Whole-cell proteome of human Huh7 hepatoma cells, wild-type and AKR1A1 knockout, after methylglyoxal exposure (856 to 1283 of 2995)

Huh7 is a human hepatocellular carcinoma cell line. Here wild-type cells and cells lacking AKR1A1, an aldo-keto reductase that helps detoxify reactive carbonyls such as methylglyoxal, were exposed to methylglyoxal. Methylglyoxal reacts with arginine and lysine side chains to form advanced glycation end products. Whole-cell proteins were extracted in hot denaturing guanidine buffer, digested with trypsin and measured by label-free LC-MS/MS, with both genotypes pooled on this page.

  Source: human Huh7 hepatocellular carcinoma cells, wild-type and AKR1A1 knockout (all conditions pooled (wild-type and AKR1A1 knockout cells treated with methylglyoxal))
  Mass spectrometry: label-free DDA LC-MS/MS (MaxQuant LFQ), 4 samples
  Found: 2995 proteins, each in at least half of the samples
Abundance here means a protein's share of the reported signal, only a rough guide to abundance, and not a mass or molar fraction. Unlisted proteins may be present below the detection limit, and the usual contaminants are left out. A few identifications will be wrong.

TFG (Protein TFG): 0.018%; ARHGAP1 (Rho GTPase-activating protein 1): 0.018%; C1QBP (Complement component 1 Q subcomponent-binding protein, mitochondrial): 0.018%; EEF1E1 (Eukaryotic translation elongation factor 1 epsilon-1): 0.018%; PABPN1 (Polyadenylate-binding protein 2): 0.018%; PDLIM5 (PDZ and LIM domain protein 5): 0.018%; API5 (Apoptosis inhibitor 5): 0.018%; CLU (Clusterin): 0.018%; TFAM (Transcription factor A, mitochondrial): 0.018%; VASP (Vasodilator-stimulated phosphoprotein): 0.018%; AGMAT (Guanidino acid hydrolase, mitochondrial): 0.018%; STAU1 (Double-stranded RNA-binding protein Staufen homolog 1): 0.018%; DDX18 (ATP-dependent RNA helicase DDX18): 0.018%; TNPO1 (Transportin-1): 0.018%; HMGA2 (High mobility group protein HMGI-C): 0.018%; DLAT (Dihydrolipoyllysine-residue acetyltransferase component of pyruvate dehydrogenase complex, mitochondrial): 0.018%; RNPS1 (RNA-binding protein with serine-rich domain 1): 0.018%; GOLGA2 (Golgin subfamily A member 2): 0.018%; CDC42 (Cell division control protein 42 homolog): 0.018%; TWF1 (Twinfilin-1): 0.018%; EIF3H (Eukaryotic translation initiation factor 3 subunit H): 0.018%; SDHB (Succinate dehydrogenase [ubiquinone] iron-sulfur subunit, mitochondrial): 0.018%; SEC31A (Protein transport protein Sec31A): 0.018%; TRAP1 (Heat shock protein 75 kDa, mitochondrial): 0.018%; COPE (Coatomer subunit epsilon): 0.018%; MSH6 (DNA mismatch repair protein Msh6): 0.018%; CYC1 (Cytochrome c1, heme protein, mitochondrial): 0.018%.
ARF4 (ADP-ribosylation factor 4): 0.018%; UHRF1 (E3 ubiquitin-protein ligase UHRF1): 0.017%; DNAJC8 (DnaJ homolog subfamily C member 8): 0.017%; GNB1 (Guanine nucleotide-binding protein G(I)/G(S)/G(T) subunit beta-1): 0.017%; PFDN4 (Prefoldin subunit 4): 0.017%; HEATR5B (HEAT repeat-containing protein 5B): 0.017%; SF3B3 (Splicing factor 3B subunit 3): 0.017%; LARS1 (Leucine--tRNA ligase, cytoplasmic): 0.017%; ALDH7A1 (Alpha-aminoadipic semialdehyde dehydrogenase): 0.017%; TXNRD1 (Thioredoxin reductase 1, cytoplasmic): 0.017%; RBL1 (Retinoblastoma-like protein 1): 0.017%; SGTA (Small glutamine-rich tetratricopeptide repeat-containing protein alpha): 0.017%; IPO4 (Importin-4): 0.017%; ERP44 (Endoplasmic reticulum resident protein 44): 0.017%; MAP1B (Microtubule-associated protein 1B): 0.017%; TECR (Very-long-chain enoyl-CoA reductase): 0.017%; GLG1 (Golgi apparatus protein 1): 0.017%; ATL3 (Atlastin-3): 0.017%; AGPS (Alkyldihydroxyacetonephosphate synthase, peroxisomal): 0.017%; GORASP2 (Golgi reassembly-stacking protein 2): 0.017%; FKBP4 (Peptidyl-prolyl cis-trans isomerase FKBP4): 0.017%; CDKN2AIPNL (CDKN2AIP N-terminal-like protein): 0.017%; UFM1 (Ubiquitin-fold modifier 1): 0.017%; AIFM1 (Apoptosis-inducing factor 1, mitochondrial): 0.017%; NOP2 (28S rRNA (cytosine(4447)-C(5))-methyltransferase): 0.017%; NUP93 (Nuclear pore complex protein Nup93): 0.017%; GTF2F2 (General transcription factor IIF subunit 2): 0.017%.
NQO1 (NAD(P)H dehydrogenase [quinone] 1): 0.017%; FKBP8 (Peptidyl-prolyl cis-trans isomerase FKBP8): 0.017%; CHCHD3 (MICOS complex subunit MIC19): 0.017%; TAF15 (TATA-binding protein-associated factor 2N): 0.017%; GFPT1 (Glutamine--fructose-6-phosphate aminotransferase [isomerizing] 1): 0.017%; SUPT16H (FACT complex subunit SPT16): 0.017%; PLAA (Phospholipase A-2-activating protein): 0.017%; XPO1 (Exportin-1): 0.017%; CYB5A (Cytochrome b5): 0.017%; CHMP4B (Charged multivesicular body protein 4b): 0.017%; RPA3 (Replication protein A 14 kDa subunit): 0.017%; CAPN1 (Calpain-1 catalytic subunit): 0.017%; FAF2 (FAS-associated factor 2): 0.017%; SNRNP200 (U5 small nuclear ribonucleoprotein 200 kDa helicase): 0.017%; IARS2 (Isoleucine--tRNA ligase, mitochondrial): 0.017%; SPATS2L (SPATS2-like protein): 0.017%; EIF3J (Eukaryotic translation initiation factor 3 subunit J): 0.016%; QARS1 (Glutamine--tRNA ligase): 0.016%; HDAC1 (Histone deacetylase 1): 0.016%; DCTN2 (Dynactin subunit 2): 0.016%; MTDH (Protein LYRIC): 0.016%; UBE2V1 (Ubiquitin-conjugating enzyme E2 variant 1): 0.016%; HARS1 (Histidine--tRNA ligase, cytoplasmic): 0.016%; DLST (Dihydrolipoyllysine-residue succinyltransferase component of 2-oxoglutarate dehydrogenase complex, mitochondrial): 0.016%; ATAD3A (ATPase family AAA domain-containing protein 3A): 0.016%; PSMD3 (26S proteasome non-ATPase regulatory subunit 3): 0.016%; NOP56 (Nucleolar protein 56): 0.016%.
ACAA2 (3-ketoacyl-CoA thiolase, mitochondrial): 0.016%; SUCLG1 (Succinate--CoA ligase [ADP/GDP-forming] subunit alpha, mitochondrial): 0.016%; YME1L1 (ATP-dependent zinc metalloprotease YME1L1): 0.016%; TMEM263 (Transmembrane protein 263): 0.016%; USP10 (Ubiquitin carboxyl-terminal hydrolase 10): 0.016%; HSD17B12 (Very-long-chain 3-oxoacyl-CoA reductase): 0.016%; AKR1A1 (Aldo-keto reductase family 1 member A1): 0.016%; PSPH (Phosphoserine phosphatase): 0.016%; A1CF (APOBEC1 complementation factor): 0.016%; GSS (Glutathione synthetase): 0.016%; DDB1 (DNA damage-binding protein 1): 0.016%; SAE1 (SUMO-activating enzyme subunit 1): 0.016%; ACTR3 (Actin-related protein 3): 0.016%; ADSS2 (Adenylosuccinate synthetase isozyme 2): 0.016%; CALD1 (Caldesmon): 0.016%; RARS1 (Arginine--tRNA ligase, cytoplasmic): 0.016%; TCOF1 (Treacle protein): 0.016%; PAIP2 (Polyadenylate-binding protein-interacting protein 2): 0.016%; GOLGB1 (Golgin subfamily B member 1): 0.016%; HADH (Hydroxyacyl-coenzyme A dehydrogenase, mitochondrial): 0.016%; SRP72 (Signal recognition particle subunit SRP72): 0.016%; DNM2 (Dynamin-2): 0.016%; MYCBP (c-Myc-binding protein): 0.016%; SMAP (Small acidic protein): 0.016%; G3BP2 (Ras GTPase-activating protein-binding protein 2): 0.016%; RTRAF (RNA transcription, translation and transport factor protein): 0.016%; ENAH (Protein enabled homolog): 0.016%.
ADD1 (Alpha-adducin): 0.016%; SCAMP3 (Secretory carrier-associated membrane protein 3): 0.016%; PPP1CA (Serine/threonine-protein phosphatase PP1-alpha catalytic subunit): 0.016%; FTL (Ferritin light chain): 0.016%; S100A16 (Protein S100-A16): 0.016%; CSDE1 (Cold shock domain-containing protein E1): 0.016%; OCIAD1 (OCIA domain-containing protein 1): 0.016%; PYCR1 (Pyrroline-5-carboxylate reductase 1, mitochondrial): 0.016%; PRKAR2A (cAMP-dependent protein kinase type II-alpha regulatory subunit): 0.016%; VDAC3 (Non-selective voltage-gated ion channel VDAC3): 0.016%; SNRPA (U1 small nuclear ribonucleoprotein A): 0.016%; PSMA3 (Proteasome subunit alpha type-3): 0.016%; UBXN1 (UBX domain-containing protein 1): 0.015%; ANPEP (Aminopeptidase N): 0.015%; TSFM (Elongation factor Ts, mitochondrial): 0.015%; ASPH (Aspartyl/asparaginyl beta-hydroxylase): 0.015%; ANXA7 (Annexin A7): 0.015%; LSM3 (U6 snRNA-associated Sm-like protein LSm3): 0.015%; BZW1 (eIF5-mimic protein 2): 0.015%; FUBP3 (Far upstream element-binding protein 3): 0.015%; H1-3 (Histone H1.3): 0.015%; PSMD12 (26S proteasome non-ATPase regulatory subunit 12): 0.015%; CTNNA2 (Catenin alpha-2): 0.015%; SPC25 (Kinetochore protein Spc25): 0.015%; TBCB (Tubulin-folding cofactor B): 0.015%; DDX19A (ATP-dependent RNA helicase DDX19A): 0.015%; FTH1 (Ferritin heavy chain): 0.015%.
AK4 (Adenylate kinase 4, mitochondrial): 0.015%; NDUFA5 (NADH dehydrogenase [ubiquinone] 1 alpha subcomplex subunit 5): 0.015%; PPIL1 (Peptidyl-prolyl cis-trans isomerase-like 1): 0.015%; HTATSF1 (17S U2 SnRNP complex component HTATSF1): 0.015%; PPA2 (Inorganic pyrophosphatase 2, mitochondrial): 0.015%; MTHFD1 (C-1-tetrahydrofolate synthase, cytoplasmic): 0.015%; ADAR (Double-stranded RNA-specific adenosine deaminase): 0.015%; LSM12 (Protein LSM12): 0.015%; ELOB (Elongin-B): 0.015%; COX7C (Cytochrome c oxidase subunit 7C, mitochondrial): 0.015%; PPP1R12A (Protein phosphatase 1 regulatory subunit 12A): 0.015%; SCD (Stearoyl-CoA desaturase): 0.015%; SQOR (Sulfide:quinone oxidoreductase, mitochondrial): 0.015%; DARS1 (Aspartate--tRNA ligase, cytoplasmic): 0.015%; DENND2A (DENN domain-containing protein 2A): 0.015%; AP2B1 (AP-2 complex subunit beta): 0.015%; CCAR2 (Cell cycle and apoptosis regulator protein 2): 0.015%; CLNS1A (Methylosome subunit pICln): 0.015%; TMOD3 (Tropomodulin-3): 0.015%; CAPN2 (Calpain-2 catalytic subunit): 0.015%; HYPK (Huntingtin-interacting protein K): 0.015%; FADS2 (Acyl-CoA 6-desaturase): 0.015%; LSM2 (U6 snRNA-associated Sm-like protein LSm2): 0.014%; TIMM13 (Mitochondrial import inner membrane translocase subunit Tim13): 0.014%; CKS1B (Cyclin-dependent kinases regulatory subunit 1): 0.014%; ATP5MG (ATP synthase F(0) complex subunit g, mitochondrial): 0.014%; PLOD1 (Procollagen-lysine,2-oxoglutarate 5-dioxygenase 1): 0.014%.
BUB3 (Mitotic checkpoint protein BUB3): 0.014%; ARL3 (ADP-ribosylation factor-like protein 3): 0.014%; MAGOHB (Protein mago nashi homolog 2): 0.014%; UGT1A6 (UDP-glucuronosyltransferase 1A6): 0.014%; CSNK2A1/CSNK2A3 (Casein kinase II subunit alpha): 0.014%; TPR (Nucleoprotein TPR): 0.014%; LARP1 (La-related protein 1): 0.014%; KPNA4 (Importin subunit alpha-3): 0.014%; MTX2 (Metaxin-2): 0.014%; COX7A2 (Cytochrome c oxidase subunit 7A2, mitochondrial): 0.014%; DDX50 (ATP-dependent RNA helicase DDX50): 0.014%; TAX1BP3 (Tax1-binding protein 3): 0.014%; SNRPB2 (U2 small nuclear ribonucleoprotein B''): 0.014%; MRPL11 (Large ribosomal subunit protein uL11m): 0.014%; LSM8 (U6 snRNA-associated Sm-like protein LSm8): 0.014%; NPTN (Neuroplastin): 0.014%; PIGS (GPI-anchor transamidase component PIGS): 0.014%; ZFR (Zinc finger RNA-binding protein): 0.014%; RCN2 (Reticulocalbin-2): 0.014%; AHNAK2 (Protein AHNAK2): 0.014%; SARS2 (Serine--tRNA ligase, mitochondrial): 0.014%; RBM39 (RNA-binding protein 39): 0.014%; RNASEH2C (Ribonuclease H2 subunit C): 0.014%; PQBP1 (Polyglutamine-binding protein 1): 0.014%; SORD (Sorbitol dehydrogenase): 0.014%; CHD4 (Chromodomain-helicase-DNA-binding protein 4): 0.014%; CCDC86 (Coiled-coil domain-containing protein 86): 0.014%.
CPOX (Oxygen-dependent coproporphyrinogen-III oxidase, mitochondrial): 0.014%; PYCR2 (Pyrroline-5-carboxylate reductase 2): 0.014%; U2AF2 (Splicing factor U2AF 65 kDa subunit): 0.014%; DUT (Deoxyuridine 5'-triphosphate nucleotidohydrolase, mitochondrial): 0.014%; COPB2 (Coatomer subunit beta'): 0.014%; SRI (Sorcin): 0.014%; RPL18A (Large ribosomal subunit protein eL20): 0.014%; VBP1 (Prefoldin subunit 3): 0.014%; IARS1 (Isoleucine--tRNA ligase, cytoplasmic): 0.014%; ACTL6A (Actin-like protein 6A): 0.014%; IGF2BP3 (Insulin-like growth factor 2 mRNA-binding protein 3): 0.014%; TMED10 (Transmembrane emp24 domain-containing protein 10): 0.014%; NAPA (Alpha-soluble NSF attachment protein): 0.014%; EIF3B (Eukaryotic translation initiation factor 3 subunit B): 0.014%; MAPK1 (Mitogen-activated protein kinase 1): 0.014%; TOR1AIP1 (Torsin-1A-interacting protein 1): 0.014%; GTF2I (General transcription factor II-I): 0.014%; ECI1 (Enoyl-CoA delta isomerase 1, mitochondrial): 0.014%; NDUFB10 (NADH dehydrogenase [ubiquinone] 1 beta subcomplex subunit 10): 0.014%; LYZ (Lysozyme C): 0.014%; LUC7L3 (Luc7-like protein 3): 0.014%; ACAD9 (Complex I assembly factor ACAD9, mitochondrial): 0.014%; EIF4E (Eukaryotic translation initiation factor 4E): 0.013%; ERAP1 (Endoplasmic reticulum aminopeptidase 1): 0.013%; DNAJC9 (DnaJ homolog subfamily C member 9): 0.013%; ACSL4 (Long-chain-fatty-acid--CoA ligase 4): 0.013%; ADI1 (Acireductone dioxygenase): 0.013%.
PAPSS1 (Bifunctional 3'-phosphoadenosine 5'-phosphosulfate synthase 1): 0.013%; NOP58 (Nucleolar protein 58): 0.013%; EXOSC6 (Exosome complex component MTR3): 0.013%; PSMD13 (26S proteasome non-ATPase regulatory subunit 13): 0.013%; CUTA (Protein CutA): 0.013%; QKI (KH domain-containing RNA-binding protein QKI): 0.013%; TST (Thiosulfate sulfurtransferase): 0.013%; EIF3K (Eukaryotic translation initiation factor 3 subunit K): 0.013%; LEMD3 (Inner nuclear membrane protein Man1): 0.013%; GRSF1 (G-rich sequence factor 1): 0.013%; BAG2 (BAG family molecular chaperone regulator 2): 0.013%; WBP11 (WW domain-binding protein 11): 0.013%; PSMB4 (Proteasome subunit beta type-4): 0.013%; UGP2 (UTP--glucose-1-phosphate uridylyltransferase): 0.013%; APOE (Apolipoprotein E): 0.013%; NUMA1 (Nuclear mitotic apparatus protein 1): 0.013%; UBE2M (NEDD8-conjugating enzyme Ubc12): 0.013%; PGRMC2 (Membrane-associated progesterone receptor component 2): 0.013%; MAOB (Amine oxidase [flavin-containing] B): 0.013%; VRK1 (Serine/threonine-protein kinase VRK1): 0.013%; SNX2 (Sorting nexin-2): 0.013%; COX6C (Cytochrome c oxidase subunit 6C): 0.013%; PFDN6 (Prefoldin subunit 6): 0.013%; QDPR (Dihydropteridine reductase): 0.013%; RANBP2 (E3 SUMO-protein ligase RanBP2): 0.013%; P4HA2 (Prolyl 4-hydroxylase subunit alpha-2): 0.013%; NDUFA2 (NADH dehydrogenase [ubiquinone] 1 alpha subcomplex subunit 2): 0.013%.
CCS (Copper chaperone for superoxide dismutase): 0.013%; SH3BGRL (Adapter SH3BGRL): 0.013%; PLS3 (Plastin-3): 0.013%; WDR74 (WD repeat-containing protein 74): 0.013%; FARSA (Phenylalanine--tRNA ligase alpha subunit): 0.013%; PAFAH1B3 (Platelet-activating factor acetylhydrolase IB subunit alpha1): 0.013%; LSM5 (U6 snRNA-associated Sm-like protein LSm5): 0.013%; PURA (Transcriptional activator protein Pur-alpha): 0.013%; MARCKSL1 (MARCKS-related protein): 0.013%; PPIF (Peptidyl-prolyl cis-trans isomerase F, mitochondrial): 0.013%; TIMM44 (Mitochondrial import inner membrane translocase subunit TIM44): 0.013%; PDXDC1 (Pyridoxal-dependent decarboxylase domain-containing protein 1): 0.013%; HAT1 (Histone acetyltransferase type B catalytic subunit): 0.013%; RRS1 (Ribosome biogenesis regulatory protein homolog): 0.013%; ELOC (Elongin-C): 0.013%; NDUFS1 (NADH-ubiquinone oxidoreductase 75 kDa subunit, mitochondrial): 0.013%; COTL1 (Coactosin-like protein): 0.013%; DNAJC3 (DnaJ homolog subfamily C member 3): 0.013%; GNS (N-acetylglucosamine-6-sulfatase): 0.013%; RANBP3 (Ran-binding protein 3): 0.013%; SSRP1 (FACT complex subunit SSRP1): 0.013%; DIABLO (Diablo IAP-binding mitochondrial protein): 0.013%; EIF3L (Eukaryotic translation initiation factor 3 subunit L): 0.013%; ERO1A (ERO1-like protein alpha): 0.013%; PDCD6 (Programmed cell death protein 6): 0.013%; SOAT1 (Sterol O-acyltransferase 1): 0.013%; XRN2 (5'-3' exoribonuclease 2): 0.013%.
STT3A (Dolichyl-diphosphooligosaccharide--protein glycosyltransferase subunit STT3A): 0.013%; TOMM7 (Mitochondrial import receptor subunit TOM7 homolog): 0.013%; GET3 (ATPase GET3): 0.012%; GALNT2 (Polypeptide N-acetylgalactosaminyltransferase 2): 0.012%; SF3B6 (Splicing factor 3B subunit 6): 0.012%; SF3B5 (Splicing factor 3B subunit 5): 0.012%; UBA6 (Ubiquitin-like modifier-activating enzyme 6): 0.012%; PIN1 (Peptidyl-prolyl cis-trans isomerase NIMA-interacting 1): 0.012%; COPS4 (COP9 signalosome complex subunit 4): 0.012%; SZRD1 (SUZ RNA-binding domain-containing): 0.012%; MTAP (S-methyl-5'-thioadenosine phosphorylase): 0.012%; BIN1 (Myc box-dependent-interacting protein 1): 0.012%; AHSA1 (Activator of 90 kDa heat shock protein ATPase homolog 1): 0.012%; ALDH3A2 (Aldehyde dehydrogenase family 3 member A2): 0.012%; VAMP3 (Vesicle-associated membrane protein 3): 0.012%; PGM3 (Phosphoacetylglucosamine mutase): 0.012%; UBA2 (SUMO-activating enzyme subunit 2): 0.012%; NMT1 (Glycylpeptide N-tetradecanoyltransferase 1): 0.012%; NOSIP (Nitric oxide synthase-interacting protein): 0.012%; EIF3M (Eukaryotic translation initiation factor 3 subunit M): 0.012%; MLEC (Malectin): 0.012%; TNKS1BP1 (182 kDa tankyrase-1-binding protein): 0.012%; UPF1 (Regulator of nonsense transcripts 1): 0.012%; ACIN1 (Apoptotic chromatin condensation inducer in the nucleus): 0.012%; COLGALT1 (Procollagen galactosyltransferase 1): 0.012%; ITGA5 (Integrin alpha-5): 0.012%; STK24 (Serine/threonine-protein kinase 24): 0.012%.
GNB2/GNB4 (Guanine nucleotide-binding protein G(I)/G(S)/G(T) subunit beta-2): 0.012%; OCIAD2 (OCIA domain-containing protein 2): 0.012%; FKBP10 (Peptidyl-prolyl cis-trans isomerase FKBP10): 0.012%; PYGB (Glycogen phosphorylase, brain form): 0.012%; PPIL4 (Peptidyl-prolyl cis-trans isomerase-like 4): 0.012%; SDF2L1 (Stromal cell-derived factor 2-like protein 1): 0.012%; PSME3 (Proteasome activator complex subunit 3): 0.012%; PNPO (Pyridoxine-5'-phosphate oxidase): 0.012%; EEA1 (Early endosome antigen 1): 0.012%; FKBP11 (Peptidyl-prolyl cis-trans isomerase FKBP11): 0.012%; SRPRB (Signal recognition particle receptor subunit beta): 0.012%; RPS27L (Ribosomal protein eS27-like): 0.012%; IPO9 (Importin-9): 0.012%; SEC23IP (SEC23-interacting protein): 0.012%; NCEH1 (Neutral cholesterol ester hydrolase 1): 0.012%; USO1 (General vesicular transport factor p115): 0.012%; TMX1 (Thioredoxin-related transmembrane protein 1): 0.012%; MPST (3-mercaptopyruvate sulfurtransferase): 0.012%; TIAL1 (Nucleolysin TIAR): 0.012%; SRSF5 (Serine/arginine-rich splicing factor 5): 0.012%; LAMTOR5 (Ragulator complex protein LAMTOR5): 0.012%; SNX3 (Sorting nexin-3): 0.012%; MRFAP1 (MORF4 family-associated protein 1): 0.012%; DNAJB1 (DnaJ homolog subfamily B member 1): 0.012%; LIN28B (Protein lin-28 homolog B): 0.012%; IKBIP (Inhibitor of nuclear factor kappa-B kinase-interacting protein): 0.012%; NANS (N-acetylneuraminate-9-phosphate synthase): 0.012%.
MKI67 (Proliferation marker protein Ki-67): 0.012%; TOMM34 (Mitochondrial import receptor subunit TOM34): 0.012%; PRPF8 (Pre-mRNA-processing-splicing factor 8): 0.012%; CNN2 (Calponin-2): 0.012%; PRRC1 (Protein PRRC1): 0.012%; SPC24 (Kinetochore protein Spc24): 0.012%; MT-CO2 (Cytochrome c oxidase subunit 2): 0.012%; PRRC2C (Protein PRRC2C): 0.012%; RPL22L1 (Ribosomal protein eL22-like): 0.012%; PCYT1A (Choline-phosphate cytidylyltransferase A): 0.012%; APEX1 (DNA repair nuclease/redox regulator APEX1): 0.012%; CCDC6 (Coiled-coil domain-containing protein 6): 0.012%; RBPMS (RNA-binding protein with multiple splicing): 0.012%; ATE1 (Arginyl-tRNA--protein transferase 1): 0.012%; MACROH2A2 (Core histone macro-H2A.2): 0.012%; SRRM1 (Serine/arginine repetitive matrix protein 1): 0.012%; CSTF2 (Cleavage stimulation factor subunit 2): 0.012%; PGAM5 (Serine/threonine-protein phosphatase PGAM5, mitochondrial): 0.011%; ACOT13 (Acyl-coenzyme A thioesterase 13): 0.011%; HDGFL2 (Hepatoma-derived growth factor-related protein 2): 0.011%; ATP2B1 (Plasma membrane calcium-transporting ATPase 1): 0.011%; SRSF11 (Serine/arginine-rich splicing factor 11): 0.011%; APP (Amyloid-beta precursor protein): 0.011%; RALA (Ras-related protein Ral-A): 0.011%; PMPCA (Mitochondrial-processing peptidase subunit alpha): 0.011%; PACSIN2 (Protein kinase C and casein kinase substrate in neurons protein 2): 0.011%; UBE2C (Ubiquitin-conjugating enzyme E2 C): 0.011%.
HSDL2 (Hydroxysteroid dehydrogenase-like protein 2): 0.011%; ACAA1 (3-ketoacyl-CoA thiolase, peroxisomal): 0.011%; LAMTOR3 (Ragulator complex protein LAMTOR3): 0.011%; NAA10 (N-alpha-acetyltransferase 10): 0.011%; CENPV (Centromere protein V): 0.011%; AK1 (Adenylate kinase isoenzyme 1): 0.011%; ENSA (Alpha-endosulfine): 0.011%; BPNT1 (3'(2'),5'-bisphosphate nucleotidase 1): 0.011%; RAD23A (UV excision repair protein RAD23 homolog A): 0.011%; GCN1 (Stalled ribosome sensor GCN1): 0.011%; EPPK1 (Epiplakin): 0.011%; GBE1 (1,4-alpha-glucan-branching enzyme): 0.011%; NAMPT (Nicotinamide phosphoribosyltransferase): 0.011%; SNW1 (SNW domain-containing protein 1): 0.011%; TSN (Translin): 0.011%; CYRIB (CYFIP-related Rac1 interactor B): 0.011%; NDUFAF3 (NADH dehydrogenase [ubiquinone] 1 alpha subcomplex assembly factor 3): 0.011%; DYNC1I2 (Cytoplasmic dynein 1 intermediate chain 2): 0.011%; ERGIC1 (Endoplasmic reticulum-Golgi intermediate compartment protein 1): 0.011%; CZIB (CXXC motif containing zinc binding protein): 0.011%; BAX (Apoptosis regulator BAX): 0.011%; MTA2 (Metastasis-associated protein MTA2): 0.011%; SF3A2 (Splicing factor 3A subunit 2): 0.011%; DTYMK (Thymidylate kinase): 0.011%; NIT2 (Omega-amidase NIT2): 0.011%; IGF2BP2 (Insulin-like growth factor 2 mRNA-binding protein 2): 0.011%; PNP (Purine nucleoside phosphorylase): 0.011%.
NUCB2 (Nucleobindin-2): 0.011%; DDX46 (RNA helicase): 0.011%; DNM1L (Dynamin-1-like protein): 0.011%; GPKOW (G-patch domain and KOW motifs-containing protein): 0.011%; HMGB3 (High mobility group protein B3): 0.011%; RIDA (2-iminobutanoate/2-iminopropanoate deaminase): 0.011%; PRKAR1A (cAMP-dependent protein kinase type I-alpha regulatory subunit): 0.011%; GRB2 (Growth factor receptor-bound protein 2): 0.011%; SCCPDH (Saccharopine dehydrogenase-like oxidoreductase): 0.011%; MRPL1 (Large ribosomal subunit protein uL1m): 0.011%; EBNA1BP2 (Probable rRNA-processing protein EBP2): 0.011%; ISOC2 (Isochorismatase domain-containing protein 2): 0.011%; RCC2 (Protein RCC2): 0.011%; CLIC4 (Chloride intracellular channel protein 4): 0.011%; ZC3H15 (Zinc finger CCCH domain-containing protein 15): 0.011%; PDCD10 (Programmed cell death protein 10): 0.011%; TWF2 (Twinfilin-2): 0.011%; GGH (Gamma-glutamyl hydrolase): 0.011%; NUCB1 (Nucleobindin-1): 0.011%; PPME1 (Protein phosphatase methylesterase 1): 0.011%; RAB8A (Ras-related protein Rab-8A): 0.011%; RBX1 (E3 ubiquitin-protein ligase RBX1): 0.011%; CLPP (ATP-dependent Clp protease proteolytic subunit, mitochondrial): 0.011%; GLOD4 (Glyoxalase domain-containing protein 4): 0.011%; TIMM50 (Mitochondrial import inner membrane translocase subunit TIM50): 0.011%; RAB13 (Ras-related protein Rab-13): 0.011%; KPNA3 (Importin subunit alpha-4): 0.011%.
SRP68 (Signal recognition particle subunit SRP68): 0.011%; SFXN3 (Sideroflexin-3): 0.011%; PDIA5 (Protein disulfide-isomerase A5): 0.011%; EIF5 (Eukaryotic translation initiation factor 5): 0.011%; TBCD (Tubulin-specific chaperone D): 0.011%; PPP5C (Serine/threonine-protein phosphatase 5): 0.011%; AKR1D1 (Aldo-keto reductase family 1 member D1): 0.011%; IL18 (Interleukin-18): 0.011%; MAT2B (Methionine adenosyltransferase 2 subunit beta): 0.01%; FARSB (Phenylalanine--tRNA ligase beta subunit): 0.01%; NAA50 (N-alpha-acetyltransferase 50): 0.01%; GPD2 (Glycerol-3-phosphate dehydrogenase, mitochondrial): 0.01%; PSMF1 (Proteasome inhibitor PI31 subunit): 0.01%; SH3KBP1 (SH3 domain-containing kinase-binding protein 1): 0.01%; PTRH2 (Peptidyl-tRNA hydrolase 2, mitochondrial): 0.01%; RRP12 (RRP12-like protein): 0.01%; BLVRB (Flavin reductase (NADPH)): 0.01%; PRR14L (Protein PRR14L): 0.01%; AGFG1 (Arf-GAP domain and FG repeat-containing protein 1): 0.01%; ALDH2 (Aldehyde dehydrogenase, mitochondrial): 0.01%; EPHX1 (Epoxide hydrolase 1): 0.01%; PLPBP (Pyridoxal phosphate homeostasis protein): 0.01%; CHLSN (Protein cholesin): 0.01%.